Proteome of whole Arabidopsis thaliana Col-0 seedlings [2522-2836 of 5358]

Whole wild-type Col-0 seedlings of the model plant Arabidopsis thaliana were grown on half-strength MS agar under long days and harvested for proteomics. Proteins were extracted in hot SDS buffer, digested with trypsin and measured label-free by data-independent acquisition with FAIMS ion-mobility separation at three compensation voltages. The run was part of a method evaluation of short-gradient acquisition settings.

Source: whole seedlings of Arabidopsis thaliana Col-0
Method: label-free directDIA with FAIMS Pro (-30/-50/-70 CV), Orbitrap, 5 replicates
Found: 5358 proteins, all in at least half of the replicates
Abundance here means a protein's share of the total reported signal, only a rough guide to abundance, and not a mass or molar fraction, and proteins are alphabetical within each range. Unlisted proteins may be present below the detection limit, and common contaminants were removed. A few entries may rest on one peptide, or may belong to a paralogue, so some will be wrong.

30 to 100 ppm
AAO (L-ascorbate oxidase) [Q8LPL3]; ABC1K8 (Protein ACTIVITY OF BC1 COMPLEX KINASE 8, chloroplastic) [Q93Y08]; ABCC1 (ABC transporter C family member 1) [Q9C8G9]; ABCI20 (ABC transporter I family member 20) [Q9LZ98]; ACP1 (Acyl carrier protein 1, chloroplastic) [P11829]; ALDH3H1 (Aldehyde dehydrogenase family 3 member H1) [Q70DU8]; AP4M (AP-4 complex subunit mu) [Q9SB50]; APP2 (Aminopeptidase P2) [Q8RY11]; APR3 (5'-adenylylsulfate reductase 3, chloroplastic) [P92980]; APS4 (ATP sulfurylase 4, chloroplastic) [Q9S7D8]; ARASP2 (Probable membrane metalloprotease ARASP2, chloroplastic) [O23053]; ASN1 (Asparagine synthetase [glutamine-hydrolyzing] 1) [P49078]; At1g02335 (Germin-like protein subfamily 2 member 2) [Q9FZ27]; At1g03030 (P-loop containing nucleoside triphosphate hydrolases superfamily protein) [AT1G03030]; AT1G04530.1 (Tetratricopeptide repeat (TPR)-like superfamily protein).
AT1G06460.1 (alpha-crystallin domain 32.1); At1g06550 (3-hydroxyisobutyryl-CoA hydrolase-like protein 5) [Q9SHJ8]; At1g06650 (1-aminocyclopropane-1-carboxylate oxidase homolog 3) [Q8H1S4]; At1g07990 (SIT4 phosphatase-associated family protein) [AT1G07990]; At1g13370/MGH3 (Histone H3-like 1) [Q9FX60]; AT1G14710 (hydroxyproline-rich glycoprotein family protein); At1g14910 (Putative clathrin assembly protein At1g14910) [P94017]; AT1G19140.1 (ubiquinone biosynthesis COQ9-like protein); At1g22280 (Probable protein phosphatase 2C 9) [Q9LME4]; At1g23280 (MAK16 protein-like protein) [AT1G23280]; AT1G23440 (Peptidase C15%2C pyroglutamyl peptidase I-like protein); At1g33040 (Nascent polypeptide-associated complex subunit alpha-like protein 5) [Q8LGC6]; AT1G34220.1 (Regulator of Vps4 activity in the MVB pathway protein); AT1G49670.1 (ARP protein (REF)); AT1G51805.1 (Leucine-rich repeat protein kinase family protein).
At1g52670 (Single hybrid motif superfamily protein) [AT1G52670]; AT1G56700 (Peptidase C15%2C pyroglutamyl peptidase I-like protein); At1g60070 (AP-1 complex subunit gamma-2) [Q9ZUI6]; At1g60420 (Probable nucleoredoxin 1) [O80763]; AT1G63610 (Uncharacterized protein); At1g66100 (Probable thionin-2.4) [Q9C8D6]; AT1G67350 (NADH-ubiquinone oxidoreductase); At1g67680 (SRP72 RNA-binding domain-containing protein) [AT1G67680]; AT1G69340 (appr-1-p processing enzyme family protein); AT1G71920.1 (HISTIDINE BIOSYNTHESIS 6B); At1g72230 (Cupredoxin superfamily protein) [AT1G72230]; At2g01630 (Glucan endo-1,3-beta-glucosidase 3) [Q9ZU91]; At2g03820 (nonsense-mediated mRNA decay NMD3 family protein) [AT2G03820]; AT2G04039.1 (DUF2996 family protein); At2g18110 (Elongation factor 1-delta 2) [Q9SI20].
At2g19230 (Putative leucine-rich repeat receptor-like serine/threonine-protein kinase At2g19230) [O64556]; At2g20760 (Clathrin light chain 1) [Q9SKU1]; AT2G24420 (DNA repair ATPase-like protein); At2g25970 (KH domain-containing protein) [AT2G25970]; AT2G26740.1 (soluble epoxide hydrolase); At2g29290 (Tropinone reductase homolog At2g29290) [Q9ZW13]; At2g29320 (Tropinone reductase homolog At2g29320) [Q9ZW15]; At2g33845 (Nucleic acid-binding%2C OB-fold-like protein) [AT2G33845]; At2g35450 (catalytic/ hydrolase) [AT2G35450]; AT2G37050 (Leucine-rich repeat protein kinase family protein); At2g37240 (Thioredoxin-like protein AAED1, chloroplastic) [Q9ZUU2]; AT2G37620.1 (actin 1); At2g43630 (nucleusenvelope protein) [AT2G43630]; At2g47970 (NPL4-like protein 2) [O82264]; At3g04760 (Pentatricopeptide repeat-containing protein At3g04760, chloroplastic) [Q9SR00].
At3g06035 (Uncharacterized GPI-anchored protein At3g06035) [Q84MC0]; At3g07320 (O-Glycosyl hydrolases family 17 protein) [AT3G07320]; At3g09210 (plastid transcriptionally active 13) [AT3G09210]; AT3G11400 (eukaryotic translation initiation factor 3G1); AT3G11450.1 (DnaJ and Myb-like DNA-binding domain-containing protein); AT3G13990 (dentin sialophosphoprotein%2C putative (DUF1296)); At3g18790 (pre-mRNA-splicing factor ISY1-like protein) [AT3G18790]; AT3G19010 (2-oxoglutarate (2OG) and Fe(II)-dependent oxygenase superfamily protein); At3g19240 (Vacuolar import/degradation%2C Vid27-related protein) [AT3G19240]; At3g20680 (plant/protein (DUF1995)) [AT3G20680]; At3g22850 (aluminum induced protein with YGL and LRDR motifs) [AT3G22850]; AT3G23570.1 (alpha/beta-Hydrolases superfamily protein); AT3G23640.1 (heteroglycan glucosidase 1); AT3G23700.1 (Nucleic acid-binding proteins superfamily); AT3G25150 (Nuclear transport factor 2 (NTF2) family protein with RNA binding (RRM-RBD-RNP motifs) domain-containing protein).
At3g29075 (glycine-rich protein) [AT3G29075]; At3g46100 (Histidine--tRNA ligase, chloroplastic/mitochondrial) [O82413]; At3g48140 (B12D protein) [AT3G48140]; At3g50270 (HXXXD-type acyl-transferase family protein) [AT3G50270]; At3g62310 (Probable pre-mRNA-splicing factor ATP-dependent RNA helicase DEAH2) [Q9LZQ9]; At3g62560 (Ras-related small GTP-binding family protein) [AT3G62560]; At4g01883 (Polyketide cyclase / dehydrase and lipid transport protein) [AT4G01883]; At4g02340 (alpha/beta-Hydrolases superfamily protein) [AT4G02340]; AT4G04320 (malonyl-CoA decarboxylase family protein); At4g11175 (Translation initiation factor IF-1, chloroplastic) [O82499]; At4g12590 (ER membrane protein complex subunit-like protein (Protein of unknown function DUF106%2C transmembrane)) [AT4G12590]; AT4G13150 (transmembrane protein); At4g13720 (Inosine triphosphate pyrophosphatase) [Q8L968]; AT4G16060.1 (hypothetical protein); AT4G16200.1 (SWAP (Suppressor-of-White-APricot)/surp domain-containing protein).
AT4G17100.1 (poly(U)-specific endoribonuclease-B protein); At4g18030 (Probable methyltransferase PMT14) [Q94EJ6]; At4g24290 (MACPF domain-containing protein At4g24290) [Q9STW5]; At4g24780 (Probable pectate lyase 18) [Q9C5M8]; At4g29590 (S-adenosyl-L-methionine-dependent methyltransferases superfamily protein) [AT4G29590]; At4g29690 (Alkaline-phosphatase-like family protein) [AT4G29690]; AT4G30310 (FGGY family of carbohydrate kinase); AT4G32930 (Uncharacterized protein); At4g33480 (BTB/POZ domain protein TNFAIP protein) [AT4G33480]; At4g34290 (SWIB/MDM2 domain superfamily protein) [AT4G34290]; AT4G37550 (Acetamidase/Formamidase family protein); At4g38690 (PLC-like phosphodiesterases superfamily protein) [AT4G38690]; AT4G38810.2 (Calcium-binding EF-hand family protein); AT5G01010 (retinal-binding protein); AT5G07980.1 (dentin sialophosphoprotein-like protein).
AT5G10700.1 (Peptidyl-tRNA hydrolase II (PTH2) family protein); At5g10920 (Argininosuccinate lyase, chloroplastic) [Q9LEU8]; AT5G11500 (coiled-coil protein); At5g12410 (THUMP domain-containing protein) [AT5G12410]; At5g12940 (Leucine-rich repeat (LRR) family protein) [AT5G12940]; At5g13030 (selenoprotein O) [AT5G13030]; At5g13720 (Uncharacterized protein At5g13720) [AT5G13720]; AT5G14030.1 (translocon-associated protein beta (TRAPB) family protein); AT5G17530 (phosphoglucosamine mutase family protein); AT5G18230 (transcription regulator NOT2/NOT3/NOT5 family protein); AT5G23890 (GPI-anchored adhesin-like protein); At5g26010 (Probable protein phosphatase 2C 72) [Q9XGZ9]; AT5G37475 (Translation initiation factor eIF3 subunit); At5g38990 (Probable receptor-like protein kinase At5g38990) [Q9FID9]; At5g42570 (B-cell receptor-associated 31-like protein) [AT5G42570].
AT5G48790 (LOW PSII ACCUMULATION protein (DUF1995)); AT5G52210.1 (GTP-binding protein 1); At5g52780 (Uncharacterized protein PAM68-like) [Q9LTD9]; At5g53140 (Probable protein phosphatase 2C 76) [Q94AT1]; AT5G57120 (nucleolar/coiled-body phosphoprotein); At5g58770 (Dehydrodolichyl diphosphate synthase 2) [Q56Y11]; At5g59870 (Probable histone H2A.7) [Q9FJE8]; At5g64270 (splicing factor) [AT5G64270]; BCAT5 (Branched-chain-amino-acid aminotransferase 5, chloroplastic) [Q9FYA6]; BETAA-AD (Beta-adaptin-like protein A) [Q9LDK9]; BOLA1 (Protein BOLA1, chloroplastic) [Q682I1]; BOLA2 (Protein BOLA2) [Q9FIC3]; CAP1 (Cyclase-associated protein 1) [O65902]; CCB2 (Protein COFACTOR ASSEMBLY OF COMPLEX C SUBUNIT B CCB2, chloroplastic) [Q9FJ81]; CDI (Protein CDI) [Q9XIP8].
CESA3 (Cellulose synthase A catalytic subunit 3 [UDP-forming]) [Q941L0]; CHMP1B (ESCRT-related protein CHMP1B) [Q9SSM4]; CHUP1 (Protein CHUP1, chloroplastic) [Q9LI74]; CKI1 (Histidine kinase CKI1) [O22267]; CLC2 (Clathrin light chain 2) [O04209]; CPFTSY (Cell division protein FtsY homolog, chloroplastic) [O80842]; CPK5 (Calcium-dependent protein kinase 5) [Q38871]; CSN2 (COP9 signalosome complex subunit 2) [Q8W207]; CSN7 (COP9 signalosome complex subunit 7) [Q94JU3]; CSY3 (Citrate synthase 3, peroxisomal) [Q9SJH7]; CYP51G1 (Sterol 14-demethylase) [Q9SAA9]; CYP71B6 (Cytochrome P450 71B6) [O65787]; CYS4 (Cysteine proteinase inhibitor 4) [Q84WT8]; CYTB5-B (Cytochrome b5 isoform B) [O48845]; CYTC-1/CYTC-2 (Cytochrome c-1) [O23138].
DIR21/DIR17/DIR2 (Dirigent protein 21) [Q9SS03]; DJA6 (Chaperone protein dnaJ A6, chloroplastic) [Q9SJZ7]; DRG1 (Developmentally-regulated G-protein 1) [Q9LQK0]; DTX46 (Protein DETOXIFICATION 46, chloroplastic) [Q8W4G3]; E1-BETA-2 (Pyruvate dehydrogenase E1 component subunit beta-3, chloroplastic) [O64688]; ECT2 (YTH domain-containing protein ECT2) [Q9LJE5]; ELF5A-3 (Eukaryotic translation initiation factor 5A-3) [Q9C505]; EMB2247 (Valine--tRNA ligase, chloroplastic/mitochondrial 2) [F4KE63]; EPSIN1 (Clathrin interactor EPSIN 1) [Q8VY07]; ERDJ2A (DnaJ protein ERDJ2A) [Q0WT48]; EXLA1 (Expansin-like A1) [Q9LZT4]; EXO (Protein EXORDIUM) [Q9ZPE7]; EXO84B (Exocyst complex component EXO84B) [Q9LTB0]; FC2 (Ferrochelatase-2, chloroplastic) [O04921]; FDC2 (Ferredoxin C 2, chloroplastic) [Q9C7Y4].
FIP37 (FKBP12-interacting protein of 37 kDa) [Q9ZSZ8]; FKBP20-2 (Peptidyl-prolyl cis-trans isomerase FKBP20-2, chloroplastic) [Q0WRJ7]; FLA10 (Fasciclin-like arabinogalactan protein 10) [Q9LZX4]; FLN1 (Fructokinase-like 1, chloroplastic) [Q9M394]; FMOGS-OX1 (Flavin-containing monooxygenase FMO GS-OX1) [Q9SS04]; FTRC (Ferredoxin-thioredoxin reductase catalytic chain, chloroplastic) [Q9SJ89]; FTSH1 (ATP-dependent zinc metalloprotease FTSH 1, chloroplastic) [Q39102]; FTSZ2-1 (Cell division protein FtsZ homolog 2-1, chloroplastic) [O82533]; GBF1 (G-box-binding factor 1) [P42774]; GC1 (Epimerase family protein SDR39U1 homolog, chloroplastic) [Q9SJU9]; GGR (Heterodimeric geranylgeranyl pyrophosphate synthase small subunit, chloroplastic) [Q39108]; GHR1 (LRR receptor-like serine/threonine-protein kinase GHR1) [C0LGQ9]; GLCNAC1PUT1 (UDP-N-acetylglucosamine diphosphorylase 1) [Q940S3]; GLDH (L-galactono-1,4-lactone dehydrogenase, mitochondrial) [Q9SU56]; GLY1 (Glycerol-3-phosphate dehydrogenase [NAD(+)] 2, chloroplastic) [Q949Q0].
GRXS17 (Monothiol glutaredoxin-S17) [Q9ZPH2]; GYRA (DNA gyrase subunit A, chloroplastic/mitochondrial) [Q9CAF6]; HCAR (7-hydroxymethyl chlorophyll a reductase, chloroplastic) [Q8GS60]; HDT2 (Histone deacetylase HDT2) [Q56WH4]; HIR1 (Hypersensitive-induced response protein 1) [Q9FM19]; HIR4 (Hypersensitive-induced response protein 4) [Q9FHM7]; HLB1 (Protein HLB1) [Q9FHY8]; HMGB5 (High mobility group B protein 5) [O49597]; HOP3 (Hsp70-Hsp90 organizing protein 3) [Q9STH1]; HPCA1 (Leucine-rich repeat receptor protein kinase HPCA1) [Q8GZ99]; HSP70-15 (Heat shock 70 kDa protein 15) [F4HQD4]; ILL1 (IAA-amino acid hydrolase ILR1-like 1) [P54969]; ISA3 (Isoamylase 3, chloroplastic) [Q9M0S5]; KDSA2 (2-dehydro-3-deoxyphosphooctonate aldolase 2) [Q6NQL4]; KEA2 (K(+) efflux antiporter 2, chloroplastic) [O65272].
LACS6 (Long chain acyl-CoA synthetase 6, peroxisomal) [Q8LPS1]; LCAT1 (Lecithin-cholesterol acyltransferase-like 1) [Q9FZI8]; LIR1 (Light-regulated protein 1, chloroplastic) [Q96500]; LTP10 (Non-specific lipid-transfer protein 10) [Q9LZV9]; LTP3 (Non-specific lipid-transfer protein 3) [Q9LLR7]; MAP1A (Methionine aminopeptidase 1A) [Q9SLN5]; MAP2B (Methionine aminopeptidase 2B) [Q56Y85]; MCCB (Methylcrotonoyl-CoA carboxylase beta chain, mitochondrial) [Q9LDD8]; MDH2 (Malate dehydrogenase 2, cytoplasmic) [P57106]; MVD1 (Diphosphomevalonate decarboxylase MVD1, peroxisomal) [O23722]; NAD9 (NADH dehydrogenase [ubiquinone] iron-sulfur protein 3) [Q95748]; NAT6 (Nucleobase-ascorbate transporter 6) [Q27GI3]; NFS2 (Cysteine desulfurase 1, chloroplastic) [Q93WX6]; NLP2 (Deaminated glutathione amidase, chloroplastic/cytosolic) [Q94JV5]; NRAMP4 (Metal transporter Nramp4) [Q9FN18].
ORP3C (Oxysterol-binding protein-related protein 3C) [Q93Y40]; OVA2 (Isoleucine--tRNA ligase, chloroplastic/mitochondrial) [Q8RXK8]; OVA9 (Glutamine--tRNA ligase, cytoplasmic) [Q8W4F3]; PAI2 (N-(5'-phosphoribosyl)anthranilate isomerase 2, chloroplastic) [Q42527]; PAL3 (Phenylalanine ammonia-lyase 3) [P45725]; PAO (Pheophorbide a oxygenase, chloroplastic) [Q9FYC2]; PAP5 (Probable plastid-lipid-associated protein 5, chloroplastic) [Q6DBN2]; PATL6 (Patellin-6) [Q9SCU1]; PBL36 (Serine/threonine-protein kinase PBL36) [F4J0D2]; PDF1A (Peptide deformylase 1A, chloroplastic/mitochondrial) [Q9FV53]; PDIL2-2 (Protein disulfide-isomerase like 2-2) [Q9MAU6]; PER16 (Peroxidase 16) [Q96518]; PFD4 (Prefoldin subunit 4) [Q9M4B5]; PK (Pyridoxal kinase) [Q8W1X2]; PLR1 (Pyridoxal reductase, chloroplastic) [Q56Y42].
PME2 (Pectinesterase 2) [Q42534]; PNSB5 (Photosynthetic NDH subunit of subcomplex B 5, chloroplastic) [Q9FG89]; PPCS1/PPCS2 (Phosphopantothenate--cysteine ligase 1) [Q8GXR5]; PSB28 (Photosystem II reaction center PSB28 protein, chloroplastic) [Q8W0Y8]; psbH (Photosystem II reaction center protein H) [P56780]; PSP (Phosphoserine phosphatase, chloroplastic) [O82796]; PYD2 (Dihydropyrimidinase) [Q9FMP3]; PYRD (Riboflavin biosynthesis protein PYRD, chloroplastic) [Q8GWP5]; RABA1D (Ras-related protein RABA1d) [Q9SN35]; RABB1A (Ras-related protein RABB1a) [O23561]; RDL2 (Probable cysteine protease RDL2) [Q9LT77]; RH14 (DEAD-box ATP-dependent RNA helicase 14) [Q8H136]; RH39 (DEAD-box ATP-dependent RNA helicase 39) [Q56X76]; RH51 (DEAD-box ATP-dependent RNA helicase 51) [Q9LIH9]; RHM2 (Trifunctional UDP-glucose 4,6-dehydratase/UDP-4-keto-6-deoxy-D-glucose 3,5-epimerase/UDP-4-keto-L-rhamnose-reductase RHM2) [Q9LPG6].
RLP51 (Receptor-like protein 51) [Q9SN38]; RNP1 (Heterogeneous nuclear ribonucleoprotein 1) [Q8W034]; ROSY1 (MD-2-related lipid-recognition protein ROSY1) [Q9AST8]; RPI4 (Probable ribose-5-phosphate isomerase 4, chloroplastic) [Q9FI13]; RPL27AB/RPL27AC (Large ribosomal subunit protein uL15y) [Q9LR33]; RPL28 (Large ribosomal subunit protein bL28c) [O22795]; RPL35AC (Large ribosomal subunit protein eL33y) [Q9C912]; RPL36AA (Large ribosomal subunit protein eL42z/eL42y) [O23290]; RPN13 (26S proteasome regulatory subunit RPN13) [O48726]; RPS2D (Small ribosomal subunit protein uS5w) [Q9SCM3]; S-ACP-DES5 (Stearoyl-[acyl-carrier-protein] 9-desaturase 5, chloroplastic) [Q9M879]; SAT3 (Serine acetyltransferase 3, mitochondrial) [Q39218]; SCP2 (Sterol carrier protein 2) [Q9FMN0]; SCPL25 (Serine carboxypeptidase-like 25) [Q8L9Y0]; SCPL50 (Serine carboxypeptidase-like 50) [Q9M9Q6].
SDH2-2 (Succinate dehydrogenase [ubiquinone] iron-sulfur subunit 2, mitochondrial) [Q8LB02]; SEC10a (Exocyst complex component SEC10a) [X5JA13]; SEC221 (25.3 kDa vesicle transport protein SEC22-1) [Q94AU2]; SEC3A (Exocyst complex component SEC3A) [Q9SX85]; SEC5B (Exocyst complex component SEC5B) [F4HWE6]; SEOA (Protein SIEVE ELEMENT OCCLUSION A) [Q93XX2]; SLY1 (SEC1 family transport protein SLY1) [Q9SL48]; SNRNP59 (U11/U12 small nuclear ribonucleoprotein 59 kDa protein) [Q8VYD3]; SOT18 (Cytosolic sulfotransferase 18) [Q9C9C9]; SR34 (Serine/arginine-rich-splicing factor SR34) [O22315]; SSL10 (Protein STRICTOSIDINE SYNTHASE-LIKE 10) [Q4V3D9]; STL2P (SEC12-like protein 2) [Q39221]; STN8 (Serine/threonine-protein kinase STN8, chloroplastic) [Q9LZV4]; STR16 (Thiosulfate sulfurtransferase 16, chloroplastic) [Q39129]; STR2 (Thiosulfate/3-mercaptopyruvate sulfurtransferase 2) [Q24JL3].
STY8 (Serine/threonine-protein kinase STY8) [O22558]; SUMO1 (Small ubiquitin-related modifier 1) [P55852]; SUMO2 (Small ubiquitin-related modifier 2) [Q9FLP6]; TIP41L (TIP41-like protein) [Q8VXY4]; TMN1 (Transmembrane 9 superfamily member 1) [Q940G0]; TMN11 (Transmembrane 9 superfamily member 11) [Q9FYQ8]; TSA1 (TSK-associating protein 1) [F4ICX9]; UAH (Ureidoglycolate hydrolase) [Q8VXY9]; UBA2 (Ubiquitin-activating enzyme E1 2) [P92974]; UEV1C (Ubiquitin-conjugating enzyme E2 variant 1C) [Q9SJ44]; UGT72B1 (UDP-glycosyltransferase 72B1) [Q9M156]; UGT73B1 (UDP-glycosyltransferase 73B1) [Q8VZE9]; UGT89C1 (Flavonol 7-O-rhamnosyltransferase) [Q9LNE6]; VPS26B (Vacuolar protein sorting-associated protein 26B) [Q9T091]; VSP2 (Vegetative storage protein 2) [O82122].
VTC4 (Inositol-phosphate phosphatase) [Q9M8S8]; VTI12 (Vesicle transport v-SNARE 12) [Q9SEL5]; WCRKC1 (Thioredoxin-like 3-1, chloroplastic) [Q9FG36]; XI-K (Myosin-17) [F4K5J1]; ycf2-A (Protein Ycf2) [P56786]; YLMG1-1 (YlmG homolog protein 1-1, chloroplastic) [Q9SRS3].

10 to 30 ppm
ABCI10 (ABC transporter I family member 10) [Q8H1R4]; ALDH10A9 (Aminoaldehyde dehydrogenase ALDH10A9, peroxisomal) [Q9STS1]; At1g21680 (DPP6 N-terminal domain-like protein) [AT1G21680]; AT3G03340 (LUC7 related protein); At3g60440 (Phosphoglycerate mutase family protein) [AT3G60440]; AT4G21620 (glycine-rich protein); At4g23540 (ARM repeat superfamily protein) [AT4G23540]; At4g29700 (Alkaline-phosphatase-like family protein) [AT4G29700]; At4g32900 (Peptidyl-tRNA hydrolase II (PTH2) family protein) [AT4G32900]; At4g36680 (Small ribosomal subunit protein mL103 (rPPR7)) [Q9M065]; AT4G39680 (SAP domain-containing protein); At5g07340 (Calnexin homolog 2) [Q38798]; CLPB4 (Chaperone protein ClpB4, mitochondrial) [Q8VYJ7]; PHT2-1 (Inorganic phosphate transporter 2-1, chloroplastic) [Q38954]; PP2A1 (Protein PHLOEM PROTEIN 2-LIKE A1) [O81865]; RD19A (Cysteine protease RD19A) [P43296]; SBT4.12 (Subtilisin-like protease SBT4.12) [Q8L7D2]; TAT (Tyrosine aminotransferase) [Q9LVY1]; THE1 (Receptor-like protein kinase THESEUS 1) [Q9LK35]; UBC7 (Ubiquitin-conjugating enzyme E2 7) [Q42540]; VPS11 (Vacuolar protein-sorting-associated protein 11 homolog) [Q9SJ40]; VPS29 (Vacuolar protein sorting-associated protein 29) [Q9STT2]; WDL4 (Protein WVD2-like 4) [Q9SJ62]; ZFN1 (Zinc finger CCCH domain-containing protein 33) [Q8GXX7].